== APEX2-labelled proteins from dopaminergic axons in the mouse striatum versus non-expressing controls [1-345 of 690] ==

A cytoplasmic APEX2 peroxidase was expressed in midbrain dopaminergic neurons of adult DAT-Cre mice. Their axons branch densely in the striatum, where they release dopamine. Striatal slices were labelled with biotin-phenol and hydrogen peroxide, and the biotinylated proteins were captured with streptavidin and compared with pull-downs from mice without APEX2.

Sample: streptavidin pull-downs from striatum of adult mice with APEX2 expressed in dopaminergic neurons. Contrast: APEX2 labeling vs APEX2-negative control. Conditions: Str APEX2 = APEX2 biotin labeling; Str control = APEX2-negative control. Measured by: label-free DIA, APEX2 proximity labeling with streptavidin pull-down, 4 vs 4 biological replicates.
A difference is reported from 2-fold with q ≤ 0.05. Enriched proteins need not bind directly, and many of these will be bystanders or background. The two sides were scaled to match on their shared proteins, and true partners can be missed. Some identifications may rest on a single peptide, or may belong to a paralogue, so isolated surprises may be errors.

Of 1474 proteins tested, 690 were enriched.

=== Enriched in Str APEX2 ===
gene name	protein	fold
Syp	Synaptophysin	120×
Slc18a2	Synaptic vesicular amine transporter	72×
Syngr3	Synaptogyrin-3	62×
Tagln3	Transgelin-3	59×
Cltc	Clathrin heavy chain 1	59×
Clta	Clathrin light chain A	43×
Vcp	Transitional endoplasmic reticulum ATPase	28×
Nfasc	Neurofascin	27×
Bsn	Protein bassoon	25×
Cadm2	Cell adhesion molecule 2	25×
Pef1	Peflin	24×
Slc6a3	Sodium-dependent dopamine transporter	22×
Synj1	Synaptojanin-1	22×
Rph3a	Rabphilin-3A	21×
Syngr1	Synaptogyrin-1	20×
Mapt	Microtubule-associated protein tau	20×
Aldh1a1	Aldehyde dehydrogenase 1A1	19×
Sv2a	Synaptic vesicle glycoprotein 2A	19×
Snap91	Clathrin coat assembly protein AP180	19×
Ctnnd2	Catenin delta-2	19×
Pcmt1	Protein-L-isoaspartate(D-aspartate) O-methyltransferase	18×
Anxa7	Annexin A7	18×
Dpysl3	Dihydropyrimidinase-related protein 3	17×
Dpysl2	Dihydropyrimidinase-related protein 2	17×
Mapre3	Microtubule-associated protein RP/EB family member 3	17×
Atp6v1h	V-type proton ATPase subunit H	17×
Cadm3	Cell adhesion molecule 3	16×
Vsnl1	Visinin-like protein 1	16×
Amph	Amphiphysin	16×
Napg	Gamma-soluble NSF attachment protein	16×
Cacnb4	Voltage-dependent L-type calcium channel subunit beta-4	16×
Snap25	Synaptosomal-associated protein 25	15×
Kcnab2	Voltage-gated potassium channel subunit beta-2	15×
Rab6a	Ras-related protein Rab-6A	15×
Cplx2	Complexin-2	15×
Hspa12a	Heat shock 70 kDa protein 12A	15×
Plin4	Perilipin-4	14×
Ank2	Ankyrin-2	14×
Wbp2	WW domain-binding protein 2	14×
Rhoa	Transforming protein RhoA	14×
Rab3a	Ras-related protein Rab-3A	14×
Cttn	Src substrate cortactin	13×
Cadps2	Calcium-dependent secretion activator 2	13×
Syt1	Synaptotagmin-1	13×
Map1b	Microtubule-associated protein 1B	13×
Atp6v1a	V-type proton ATPase catalytic subunit A	12×
Iqsec1	IQ motif and SEC7 domain-containing protein 1	12×
Sri	Sorcin	12×
Picalm	Phosphatidylinositol-binding clathrin assembly protein	12×
Basp1	Brain acid soluble protein 1	12×
Atp6v1e1	V-type proton ATPase subunit E 1	12×
Rtn4	Reticulon-4	12×
Pgm2l1	Glucose 1,6-bisphosphate synthase	12×
Nsfl1c	NSFL1 cofactor p47	12×
Septin7	Septin-7	12×
Tom1l2	TOM1-like protein 2	12×
Pcbp2	Poly(rC)-binding protein 2	11×
Pidd1	p53-induced death domain-containing protein 1	11×
Gpr158	Metabotropic glycine receptor	11×
Cltb	Clathrin light chain B	11×
Usp9x	Ubiquitin carboxyl-terminal hydrolase 9X	11×
Ndrg4	Protein NDRG4	11×
Pfn2	Profilin-2	11×
Dnajc5	DnaJ homolog subfamily C member 5	11×
Rhob	Rho-related GTP-binding protein RhoB	11×
Palm	Paralemmin-1	11×
Sncb	Beta-synuclein	11×
Sh3gl2	Endophilin-A1	11×
Sh3glb2	Endophilin-B2	11×
Usp5	Ubiquitin carboxyl-terminal hydrolase 5	11×
Ablim2	Actin-binding LIM protein 2	10×
Lasp1	LIM and SH3 domain protein 1	10×
Numbl	Numb-like protein	10×
Pclo	Protein piccolo	10×
Smap2	Stromal membrane-associated protein 2	10×
Sptbn1	Spectrin beta chain, non-erythrocytic 1	10×
Mapk1	Mitogen-activated protein kinase 1	10×
Snca	Alpha-synuclein	9.8×
Pcbp1	Poly(rC)-binding protein 1	9.8×
Ciapin1	Anamorsin	9.8×
Acly	ATP-citrate synthase	9.7×
Ap3b2	AP-3 complex subunit beta-2	9.5×
Gpm6a	Neuronal membrane glycoprotein M6-a	9.4×
Cadps	Calcium-dependent secretion activator 1	9.3×
Rab3c	Ras-related protein Rab-3C	9.2×
Col4a2	Collagen alpha-2(IV) chain	9.1×
Dlg1	Disks large homolog 1	9×
Uchl1	Ubiquitin carboxyl-terminal hydrolase isozyme L1	8.9×
Septin5	Septin-5	8.9×
Pacsin1	Protein kinase C and casein kinase substrate in neurons protein 1	8.9×
Tuba1b	Tubulin alpha-1B chain	8.9×
Arfgap1	ADP-ribosylation factor GTPase-activating protein 1	8.8×
Crip2	Cysteine-rich protein 2	8.8×
Pfkp	ATP-dependent 6-phosphofructokinase, platelet type	8.8×
Ywhab	14-3-3 protein beta/alpha	8.7×
Pygb	Glycogen phosphorylase, brain form	8.7×
Gsk3b	Glycogen synthase kinase-3 beta	8.6×
Dnm1	Dynamin-1	8.6×
Scamp1	Secretory carrier-associated membrane protein 1	8.6×
Tubb6	Tubulin beta-6 chain	8.5×
Atp6v1b2	V-type proton ATPase subunit B, brain isoform	8.5×
Otub1	Ubiquitin thioesterase OTUB1	8.5×
Pdcd6ip	Programmed cell death 6-interacting protein	8.3×
Cct8	T-complex protein 1 subunit theta	8.3×
Ctbp1	C-terminal-binding protein 1	8.3×
Dbnl	Drebrin-like protein	8.3×
Syn1	Synapsin-1	8.3×
Hsp90aa1	Heat shock protein HSP 90-alpha	8.1×
Tubb2a	Tubulin beta-2A chain	8×
Gnl1	Guanine nucleotide-binding protein-like 1	8×
Nars1	Asparagine--tRNA ligase, cytoplasmic	8×
Bcat1	Branched-chain-amino-acid aminotransferase, cytosolic	7.9×
Slc6a1	Sodium- and chloride-dependent GABA transporter 1	7.8×
Arf3/Arf1	ADP-ribosylation factor 3	7.8×
Wnk2	Serine/threonine-protein kinase WNK2	7.6×
Bin1	Myc box-dependent-interacting protein 1	7.6×
Eif3j1	Eukaryotic translation initiation factor 3 subunit J-A	7.6×
Rtn1	Reticulon-1	7.5×
Ppa1	Inorganic pyrophosphatase	7.5×
Atp6v1c1	V-type proton ATPase subunit C 1	7.4×
Dclk1	Serine/threonine-protein kinase DCLK1	7.4×
Ank3	Ankyrin-3	7.4×
Ap3d1	AP-3 complex subunit delta-1	7.2×
Acp1	Low molecular weight phosphotyrosine protein phosphatase	7.2×
Dmxl2	DmX-like protein 2	7.1×
Hpcal4	Hippocalcin-like protein 4	7×
Pi4ka	Phosphatidylinositol 4-kinase alpha	6.9×
Atp6v0d1	V-type proton ATPase subunit d 1	6.9×
Ckb	Creatine kinase B-type	6.8×
Aldoa	Fructose-bisphosphate aldolase A	6.6×
Dlg4	Disks large homolog 4	6.6×
Crmp1	Dihydropyrimidinase-related protein 1	6.6×
Hspa8	Heat shock cognate 71 kDa protein	6.5×
Pip5k1c	Phosphatidylinositol 4-phosphate 5-kinase type-1 gamma	6.5×
Pdcd6	Programmed cell death protein 6	6.4×
Rab3d	Ras-related protein Rab-3D	6.3×
Rab1a	Ras-related protein Rab-1A	6.2×
Map6	Microtubule-associated protein 6	6.2×
Kif2a	Kinesin-like protein KIF2A	6.2×
Qdpr	Dihydropteridine reductase	6.2×
Stxbp1	Syntaxin-binding protein 1	6.1×
Eif4h	Eukaryotic translation initiation factor 4H	6.1×
Map2k1	Dual specificity mitogen-activated protein kinase kinase 1	6.1×
Pabpc1	Polyadenylate-binding protein 1	6.1×
Ppp1cb	Serine/threonine-protein phosphatase PP1-beta catalytic subunit	6×
Isyna1	Inositol-3-phosphate synthase 1	5.8×
Gdi1	Rab GDP dissociation inhibitor alpha	5.7×
Gng3	Guanine nucleotide-binding protein G(I)/G(S)/G(O) subunit gamma-3	5.7×
Dnm3	Dynamin-3	5.7×
Ppp2ca	Serine/threonine-protein phosphatase 2A catalytic subunit alpha isoform	5.7×
Tppp	Tubulin polymerization-promoting protein	5.6×
Ywhah	14-3-3 protein eta	5.6×
Ywhag	14-3-3 protein gamma	5.5×
Pgm1	Phosphoglucomutase-1	5.5×
Gnaz	Guanine nucleotide-binding protein G(z) subunit alpha	5.4×
Pfn1	Profilin-1	5.3×
Tubb3	Tubulin beta-3 chain	5.3×
Ap2b1	AP-2 complex subunit beta	5.3×
Cotl1	Coactosin-like protein	5.3×
Maoa	Amine oxidase [flavin-containing] A	5.3×
Dlg2	Disks large homolog 2	5.2×
Hspa4l	Heat shock 70 kDa protein 4L	5.2×
Ppp1r2	Protein phosphatase inhibitor 2	5.2×
Tubb4b	Tubulin beta-4B chain	5.2×
Ldha	L-lactate dehydrogenase A chain	5.1×
Ablim1	Actin-binding LIM protein 1	5.1×
Vamp2	Vesicle-associated membrane protein 2	5.1×
Dnaja2	DnaJ homolog subfamily A member 2	5.1×
Actb	Actin, cytoplasmic 1	5.1×
Atl1	Atlastin-1	5×
Zfp11	Zinc finger protein 11	5×
Atp2b2	Plasma membrane calcium-transporting ATPase 2	4.9×

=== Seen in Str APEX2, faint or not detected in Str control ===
gene name	description	replicates detected
Sh3gl1	Endophilin-A2	4/4
Sncg	Gamma-synuclein	4/4
Sv2c	Synaptic vesicle glycoprotein 2C	4/4
Cbarp	Voltage-dependent calcium channel beta subunit-associated regulatory protein	4/4
Cplx1	Complexin-1	4/4
Apba1	Amyloid-beta A4 precursor protein-binding family A member 1	4/4
Erc2	ERC protein 2	4/4
Wasf3	Actin-binding protein WASF3	4/4
Scrn3	Secernin-3	4/4
Rgs7	Regulator of G-protein signaling 7	4/4
Timm23	Mitochondrial import inner membrane translocase subunit Tim23	4/4
Hapln2	Hyaluronan and proteoglycan link protein 2	4/4
St13	Hsc70-interacting protein	4/4
Tubb2b	Tubulin beta-2B chain	4/4
Actr1b	Beta-centractin	4/4
Klc1	Kinesin light chain 1	4/4
Scn2a	Sodium channel protein type 2 subunit alpha	4/4
Stam	Signal transducing adapter molecule 1	4/4
Gsk3a	Glycogen synthase kinase-3 alpha	4/4
Magi1	Membrane-associated guanylate kinase, WW and PDZ domain-containing protein 1	4/4
Rab6b	Ras-related protein Rab-6B	4/4
Syt17	Synaptotagmin-17	4/4
Adam22	Disintegrin and metalloproteinase domain-containing protein 22	4/4
Epn1	Epsin-1	4/4
Pex5l	PEX5-related protein	4/4
Slc10a4	Sodium/bile acid cotransporter 4	4/4
Tpd52	Tumor protein D52	4/4
Hgs	Hepatocyte growth factor-regulated tyrosine kinase substrate	4/4
Klc2	Kinesin light chain 2	4/4
Diras1	GTP-binding protein Di-Ras1	4/4
Dnajc12	DnaJ homolog subfamily C member 12	4/4
Sugt1	Protein SGT1 homolog	4/4
Nwd2	NACHT and WD repeat domain-containing protein 2	4/4
Gbe1	1,4-alpha-glucan-branching enzyme	4/4
Rap2a	Ras-related protein Rap-2a	4/4
Paip1	Polyadenylate-binding protein-interacting protein 1	4/4
Syt7	Synaptotagmin-7	4/4
Wipf2	WAS/WASL-interacting protein family member 2	4/4
Abi2	Abl interactor 2	4/4
Ankrd34b	Ankyrin repeat domain-containing protein 34B	4/4
Caskin1	Caskin-1	4/4
Ubfd1	Ubiquitin domain-containing protein UBFD1	4/4
Cops3	COP9 signalosome complex subunit 3	4/4
Palmd	Palmdelphin	4/4
Uba5	Ubiquitin-like modifier-activating enzyme 5	4/4
Tpd52l2	Tumor protein D54	4/4
Rnh1	Ribonuclease inhibitor	4/4
Kank4	KN motif and ankyrin repeat domain-containing protein 4	4/4
Cnn3	Calponin-3	4/4
Mapre2	Microtubule-associated protein RP/EB family member 2	4/4
Lysmd2	LysM and putative peptidoglycan-binding domain-containing protein 2	4/4
Hip1r	Huntingtin-interacting protein 1-related protein	4/4
Ensa	Alpha-endosulfine	4/4
Arfip2	Arfaptin-2	4/4
Tbcb	Tubulin-folding cofactor B	4/4
Pacs1	Phosphofurin acidic cluster sorting protein 1	4/4
Vta1	Vacuolar protein sorting-associated protein VTA1 homolog	4/4
Avl9	Late secretory pathway protein AVL9 homolog	4/4
Esd	S-formylglutathione hydrolase	4/4
Cep170	Centrosomal protein of 170 kDa	4/4
Slc8a1	Sodium/calcium exchanger 1	4/4
Pnpo	Pyridoxine-5'-phosphate oxidase	4/4
Clint1	Clathrin interactor 1	4/4
Agfg1	Arf-GAP domain and FG repeat-containing protein 1	4/4
Lysmd1	LysM and putative peptidoglycan-binding domain-containing protein 1	4/4
Pbdc1	Protein PBDC1	4/4
Rap1gap2	Rap1 GTPase-activating protein 2	4/4
Git1	ARF GTPase-activating protein GIT1	4/4
Adissp	Adipose-secreted signaling protein	4/4
Gmds	GDP-mannose 4,6 dehydratase	4/4
Lbh	Protein LBH	4/4
Cops2	COP9 signalosome complex subunit 2	4/4
Eps8	Epidermal growth factor receptor kinase substrate 8	4/4
Abr	Active breakpoint cluster region-related protein	4/4
Ube2m	NEDD8-conjugating enzyme Ubc12	4/4
Tmod2	Tropomodulin-2	4/4
Rimbp2	RIMS-binding protein 2	4/4
Agap3	Arf-GAP with GTPase, ANK repeat and PH domain-containing protein 3	4/4
Synj2bp	Synaptojanin-2-binding protein	4/4
Stmn2	Stathmin-2	4/4
Bcar1	Breast cancer anti-estrogen resistance protein 1	4/4
Snx30	Sorting nexin-30	4/4
Tmem11	Transmembrane protein 11, mitochondrial	4/4
Mpp1	55 kDa erythrocyte membrane protein	4/4
Ubqln2	Ubiquilin-2	4/4
Syt3	Synaptotagmin-3	4/4
Pak3	Serine/threonine-protein kinase PAK 3	4/4
Carm1	Histone-arginine methyltransferase CARM1	4/4
Chmp7	Charged multivesicular body protein 7	4/4
Kiaa0513	Uncharacterized protein KIAA0513	4/4
Mpi	Mannose-6-phosphate isomerase	4/4
Psmf1	Proteasome inhibitor PI31 subunit	4/4
Actr1a	Alpha-centractin	4/4
Mapk1ip1l	MAPK-interacting and spindle-stabilizing protein-like	4/4
Mtss2	Protein MTSS 2	4/4
Dgkq	Diacylglycerol kinase theta	4/4
Ube3a	Ubiquitin-protein ligase E3A	4/4
Grip1	Glutamate receptor-interacting protein 1	4/4
Hsdl1	Inactive hydroxysteroid dehydrogenase-like protein 1	4/4
Fam131b	Protein FAM131B	4/4
Stk11	Serine/threonine-protein kinase STK11	4/4
Ocrl	Inositol polyphosphate 5-phosphatase OCRL	4/4
Rab1b	Ras-related protein Rab-1B	4/4
Arf6	ADP-ribosylation factor 6	4/4
Coasy	Bifunctional coenzyme A synthase	4/4
Cpne7	Copine-7	4/4
Ndrg3	Protein NDRG3	4/4
Tmem263	Transmembrane protein 263	4/4
Kiaa1210	Acrosomal protein KIAA1210	4/4
Clasp2	CLIP-associating protein 2	4/4
Diras2	GTP-binding protein Di-Ras2	4/4
Map2k4	Dual specificity mitogen-activated protein kinase kinase 4	4/4
Ap3m1	AP-3 complex subunit mu-1	4/4
Rap2c	Ras-related protein Rap-2c	4/4
Wdr44	WD repeat-containing protein 44	4/4
Cdk14	Cyclin-dependent kinase 14	4/4
Prxl2b	Prostamide/prostaglandin F synthase	4/4
Magi2	Membrane-associated guanylate kinase, WW and PDZ domain-containing protein 2	4/4
Cntnap4	Contactin-associated protein-like 4	4/4
Itsn1	Intersectin-1	4/4
Nrxn1	Neurexin-1	4/4
Arpin	Arpin	4/4
Ppfia3	Liprin-alpha-3	4/4
Cacnb3	Voltage-dependent L-type calcium channel subunit beta-3	4/4
Fnbp1	Formin-binding protein 1	4/4
Ptgr2	Prostaglandin reductase 2	4/4
Cystm1	Cysteine-rich and transmembrane domain-containing protein 1	4/4
Csde1	Cold shock domain-containing protein E1	4/4
Mphosph10	U3 small nucleolar ribonucleoprotein protein MPP10	4/4
Mdp1	Magnesium-dependent phosphatase 1	4/4
Rgs6	Regulator of G-protein signaling 6	4/4
Ppp2cb	Serine/threonine-protein phosphatase 2A catalytic subunit beta isoform	4/4
Agfg2	Arf-GAP domain and FG repeat-containing protein 2	4/4
Nol3	Nucleolar protein 3	4/4
Snx2	Sorting nexin-2	4/4
Crk	Adapter molecule crk	4/4
Prune2	Protein prune homolog 2	4/4
Pick1	PRKCA-binding protein	4/4
Psmd4	26S proteasome non-ATPase regulatory subunit 4	4/4
Cacna1a	Voltage-dependent P/Q-type calcium channel subunit alpha-1A	4/4
Gmfb	Glia maturation factor beta	4/4
Cyb5b	Cytochrome b5 type B	4/4
Prune1	Exopolyphosphatase PRUNE1	4/4
Gyg1	Glycogenin-1	4/4
Robo1	Roundabout homolog 1	4/4
Ppfia2	Liprin-alpha-2	4/4
Robo2	Roundabout homolog 2	4/4
Cops6	COP9 signalosome complex subunit 6	4/4
Kcnma1	Calcium-activated potassium channel subunit alpha-1	4/4
Cacna1b	Voltage-dependent N-type calcium channel subunit alpha-1B	4/4
Rap1b	Ras-related protein Rap-1b	4/4
Prkaca	cAMP-dependent protein kinase catalytic subunit alpha	4/4
Igbp1	Immunoglobulin-binding protein 1	4/4
Hycc2	Hyccin 2	4/4
Fbxo2	F-box only protein 2	4/4
Adss2	Adenylosuccinate synthetase isozyme 2	4/4
Rnf11	RING finger protein 11	4/4
Ykt6	Synaptobrevin homolog YKT6	4/4
Syap1	Synapse-associated protein 1	4/4
Psme2	Proteasome activator complex subunit 2	4/4
Rheb	GTP-binding protein Rheb	4/4
Cuta	Protein CutA	4/4
Snap47	Synaptosomal-associated protein 47	4/4
Ahsa1	Activator of 90 kDa heat shock protein ATPase homolog 1	4/4
Csnk2b	Casein kinase II subunit beta	4/4
Ptpn9	Tyrosine-protein phosphatase non-receptor type 9	4/4
Snap29	Synaptosomal-associated protein 29	4/4
Bcas3	BCAS3 microtubule associated cell migration factor	4/4
Hspa2	Heat shock-related 70 kDa protein 2	4/4
Sdc3	Syndecan-3	4/4
Nap1l1	Nucleosome assembly protein 1-like 1	4/4
Fam177a1	Protein FAM177A1	4/4
Slc4a10	Sodium-driven chloride bicarbonate exchanger	4/4

The strongest enrichment is for synaptic vesicle and presynaptic proteins, including synaptophysin, synaptogyrins, SV2A, bassoon and synaptojanin, together with clathrin-mediated endocytosis factors. It also includes the vesicular monoamine transporter VMAT2 and the dopamine transporter, which are hallmarks of dopaminergic terminals. Aldehyde dehydrogenase 1A1, a marker of a subset of nigral dopamine neurons, is also strongly enriched.